== kguK – 2-ketogluconokinase, Pseudomonas putida [Q88HH9] ==

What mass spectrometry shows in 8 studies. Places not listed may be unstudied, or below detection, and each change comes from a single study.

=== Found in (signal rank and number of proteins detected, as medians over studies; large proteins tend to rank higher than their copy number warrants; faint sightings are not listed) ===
cultured cells  #690 of 2000 (8 studies, middle half 340 to 750)

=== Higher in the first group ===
1 g/L isoprenol vs no isoprenol — Pseudomonas putida KT2440 carrying an empty vector — 2.9× (n=4)

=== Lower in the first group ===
isoprenol vs no isoprenol — Pseudomonas putida KT2440 strain HGL0500 cultured in M9 glucose medium — 2.1× (n=3)
isoprenol vs no isoprenol — Pseudomonas putida KT2440 strain HGL0638 cultured in M9 glucose medium — 8.2× (n=3)
isoprenol vs no isoprenol — Pseudomonas putida KT2440 strain HGL0640 cultured in M9 glucose medium — 26× (n=3)
acetate vs glucose as carbon source — Pseudomonas putida KT2440 wild-type strain cultures — quantified only in WT glucose (n=3)
glucose with acetate vs glucose alone — Pseudomonas putida KT2440 wild-type strain cultures — 2.3× (n=3)
24 h vs 8 h in deepwell plates — Pseudomonas putida KT2440 engineered strain 2595 — 3.1× (n=3)
48 h vs 8 h in deepwell plates — Pseudomonas putida KT2440 engineered strain 2595 — 2.8× (n=3)
24 h vs 8 h in tubes — Pseudomonas putida KT2440 engineered strain 2595 — 6.4× (n=3)
48 h vs 8 h in tubes — Pseudomonas putida KT2440 engineered strain 2595 — 34× (n=3)
CRISPRi of PP_0812, PP_0815 vs control strain — Pseudomonas putida KT2440 isoprenol-producing CRISPRi strains — 4.5× (n=3)
CRISPRi of PP_0812, PP_1769 vs control strain — Pseudomonas putida KT2440 isoprenol-producing CRISPRi strains — 2× (n=3)
CRISPRi of PP_0812, PP_4189 vs control strain — Pseudomonas putida KT2440 isoprenol-producing CRISPRi strains — 2.4× (n=3)
CRISPRi of PP_0813, PP_0814, PP_1769 vs control strain — Pseudomonas putida KT2440 isoprenol-producing CRISPRi strains — 1.6× (n=3); this study has 2 more such comparisons
CRISPRi PP_0368+PP_0437 vs control strain — Pseudomonas putida KT2440 CRISPRi strains engineered for isoprenol production — 2.8× (n=3)
CRISPRi PP_0368+PP_0528+PP_0812 vs control strain — Pseudomonas putida KT2440 CRISPRi strains engineered for isoprenol production — 2.5× (n=3)
CRISPRi PP_0368+PP_0751+PP_0812+PP_0815 vs control strain — Pseudomonas putida KT2440 CRISPRi strains engineered for isoprenol production — 2× (n=3)
CRISPRi PP_0368+PP_0751+PP_0812 vs control strain — Pseudomonas putida KT2440 CRISPRi strains engineered for isoprenol production — 1.7× (n=3); this study has 18 more such comparisons
0.5 uM PQQ vs DMSO, start-phase culture — Pseudomonas putida KT2440 cells — 3.8× (n=4)
50 uM PQQ vs DMSO, start-phase culture — Pseudomonas putida KT2440 cells — 3.8× (n=4)